# CL 38:5_38:5

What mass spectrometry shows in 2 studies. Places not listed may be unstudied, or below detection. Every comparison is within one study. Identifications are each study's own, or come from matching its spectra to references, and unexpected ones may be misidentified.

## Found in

whole body (Haemonchus contortus) — 1 study
brain (Mus musculus) — 1 study
eye (Mus musculus) — 1 study